## LEC Lectin-like protein LEC, Arabidopsis thaliana

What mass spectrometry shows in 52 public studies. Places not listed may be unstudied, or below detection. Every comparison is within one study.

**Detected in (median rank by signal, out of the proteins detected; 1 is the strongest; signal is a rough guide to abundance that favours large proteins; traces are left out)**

* leaf epidermis (Arabidopsis thaliana with Fusarium graminearum): #96 of 3600 (1 study)
* leaf epidermis: #120 of 3700 (1 study)
* leaf trichomes: #110 of 940 (1 study)
* whole plant: #450 of 4600 (5 studies, 220 to 1600)
* seedling (Arabidopsis thaliana with Actinacidiphila bryophytorum): #650 of 2400 (1 study)
* seedling (Arabidopsis thaliana with Actinacidiphila cocklensis): #660 of 2400 (1 study)
* rosette: #840 of 3800 (3 studies, 330 to 1400)
* seedling: #970 of 3800 (17 studies, middle half 710 to 1300)
* leaf: #850 of 2600 (12 studies, middle half 580 to 1200)
* shoot: #1100 of 4100 (6 studies, 230 to 2200)
* root: #2500 of 5700 (4 studies, 86 to 3100)

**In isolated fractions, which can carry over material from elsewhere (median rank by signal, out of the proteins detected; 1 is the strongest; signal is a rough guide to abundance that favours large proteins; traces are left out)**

* leaf apoplast, apoplastic fluid (Arabidopsis thaliana with Albugo candida): #1 of 2000 (1 study)
* leaf apoplast, apoplastic fluid (Arabidopsis thaliana with Albugo laibachii): #10 of 2000 (1 study)
* rosette, apoplast: #14 of 820 (1 study)
* leaf apoplast, apoplastic fluid: #24 of 1400 (2 studies, 18 to 31)
* seedling, culture medium: #14 of 140 (1 study)
* leaf, apoplastic fluid: #250 of 1300 (1 study)
* chloroplasts: #610 of 3700 (1 study)

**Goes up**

* combined high light and chilling stress (72 h) vs control conditions, in Col-0 [rosette leaves of Arabidopsis thaliana Col-0 plants]: 3.1× (n=3)
* iron deficiency vs control [rosette leaves of hydroponically grown Arabidopsis thaliana Col-0 plants]: 2× (n=4)
* hypk-1 mutant vs wild type [leaves of Arabidopsis thaliana plants]: 2.3× (n=3)
* hypk-3 mutant vs wild type [leaves of Arabidopsis thaliana plants]: 2.4× (n=3)
* amiNAA10 knockdown vs wild type [leaves of Arabidopsis thaliana]: 2.8× (n=3)
* pNHP1 line vs wild type [leaves of 28-day-old Arabidopsis thaliana plants]: 1.6× (n=3)
* pNHP2 line vs wild type [leaves of 28-day-old Arabidopsis thaliana plants]: 1.9× (n=3)
* Albugo candida Nc2 infection (10 days) vs uninfected [apoplastic fluid from leaves of Arabidopsis thaliana]: 25× (n=3)
* 72 h vs 48 h after imbibition [seeds of Arabidopsis thaliana Col-0]: 6.7× (n=3)
* gun1-101 clpc1 double mutant (20 days) vs wild type (11 days) [seedlings of Arabidopsis thaliana Col-0]: 2.5× (n=3)
* var1-1 mutant vs wild type, under cold stress at 12 °C [whole Arabidopsis thaliana plants]: 1.7× (n=3)
* proUBQ10::sfGFP-MfnG (OMY-producing) vs wild type [shoots of 14-day-old Arabidopsis thaliana seedlings grown on MS Gelzan plates]: 2.4× (n=3)

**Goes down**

* ctu2 mutant vs wild type [roots of 15-day-old Arabidopsis thaliana seedlings]: 1.6× (n=6)
* 96 h white light vs 0 h (etiolated) [whole seedlings of Arabidopsis thaliana Col-0 grown 3 days in the dark]: 1.5× (n=3)
* 150 mM NaCl for 2 days vs untreated, in Col-0 [seedlings of Arabidopsis thaliana Col-0]: 1.5× (n=3)
* nitrogen starvation vs control with nitrogen [Arabidopsis thaliana Col-0 plants]: 3.4× (n=4)
* nitrogen starvation vs control with nitrogen, in atg5 knockout [Arabidopsis thaliana plants]: 3.8× (n=4)
* nitrogen starvation vs control with nitrogen, in atg7 knockout [Arabidopsis thaliana plants]: 3.6× (n=4)
* nitrogen starvation vs control with nitrogen, in atg8 nine-gene mutant [Arabidopsis thaliana plants]: 3.9× (n=4)

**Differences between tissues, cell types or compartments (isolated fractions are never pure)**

* purified trichomes vs trichome-depleted leaf [Arabidopsis thaliana]: 4.6× higher (n=4)